== Saccharomyces cerevisiae YCS4 – Condensin complex subunit 1 [Q06156] ==

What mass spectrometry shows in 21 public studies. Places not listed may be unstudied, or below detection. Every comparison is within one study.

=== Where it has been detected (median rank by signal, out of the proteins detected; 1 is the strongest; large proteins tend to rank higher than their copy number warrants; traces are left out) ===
meiotic cells: rank 1100 of 2600 (1 study)
cultured cells: rank 2400 of 4100 (13 studies, middle half 2100 to 2800)

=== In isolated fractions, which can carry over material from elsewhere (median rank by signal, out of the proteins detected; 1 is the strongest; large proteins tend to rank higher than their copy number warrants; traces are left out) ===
cultured cells, chromatin: rank 320 of 4300 (2 studies, 240 to 390)

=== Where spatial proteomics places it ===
nucleus: yeast cells

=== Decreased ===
Zeocin vs untreated, in wild-type cells, in chromatin fraction of alpha-factor G1-arrested Saccharomyces cerevisiae cells: 2.5× (n=3)

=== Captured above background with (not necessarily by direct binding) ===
GFP-Sgt1 pull-down vs GFP alone, at 30 °C, in anti-GFP pull-downs from Saccharomyces cerevisiae cells expressing GFP or GFP-Sgt1: 2.6× (n=4)
GFP-Sgt1 pull-down vs GFP alone, after heat shock at 42 °C for 30 min, in anti-GFP pull-downs from Saccharomyces cerevisiae cells expressing GFP or GFP-Sgt1: 2.9× (n=4)
Sgo1-6His-3Flag pull-down vs untagged control, in affinity purifications of Sgo1-6His-3Flag from Saccharomyces cerevisiae cells arrested in benomyl vs affinity purifications from Saccharomyces cerevisiae cells arrested in benomyl: quantified only in wild-type Sgo1 (n=3)
Sgo1-FLAG pull-down vs untagged control, in anti-FLAG pull-downs of Sgo1-6His-3FLAG from benomyl-arrested Saccharomyces cerevisiae cells vs anti-FLAG pull-downs of untagged Sgo1 from benomyl-arrested Saccharomyces cerevisiae cells: 7.6× (n=5)

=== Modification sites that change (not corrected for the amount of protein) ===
S475 phosphorylation (Q06156): heat shock vs exponential growth, both untreated, in Saccharomyces cerevisiae cells grown in SD medium: quantified only in exponential untreated (n=3)
S495 phosphorylation (Q06156): rim15 deletion vs wild type, both treated with rapamycin for 1 h, in Saccharomyces cerevisiae cells grown in synthetic dextrose complete medium: 3× lower (n=3)
T890 phosphorylation (Q06156): nitrogen starvation vs exponential growth, wild type, in Saccharomyces cerevisiae wild-type cells grown in synthetic dextrose complete medium: 1.6× lower (n=6)